Lipids and other hydrophobic metabolites in raw Cavendish banana pulp (Musa acuminata)

Cavendish bananas from grocery stores were peeled, and the pulp was chopped, freeze-dried and ground. Hydrophobic compounds were measured by reversed-phase liquid chromatography–mass spectrometry in positive ion mode.

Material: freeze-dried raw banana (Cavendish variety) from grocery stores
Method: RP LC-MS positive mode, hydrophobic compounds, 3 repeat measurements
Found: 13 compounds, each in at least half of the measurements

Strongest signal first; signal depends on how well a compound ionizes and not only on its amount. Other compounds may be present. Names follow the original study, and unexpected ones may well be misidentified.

1. Phytosphingosine
2. DGDG 16:0/18:2 (tentative)
3. alpha-Tocopherol
4. DGDG 16:0/18:3
5. beta-Sitosterol
6. PA 16:0_18:2 (tentative)
7. MGDG 16:0_18:2 (tentative)
8. 13-HODE or 9-HODE
9. DGDG 18:2_18:2 (tentative)
10. PA 16:0_18:3 (tentative)
11. Stigmasterol
12. Campesterol
13. Sphinganine

The sphingoid base phytosphingosine ranks first, followed by a digalactosyldiacylglycerol. Alpha-tocopherol and the phytosterols beta-sitosterol, stigmasterol and campesterol are also detected.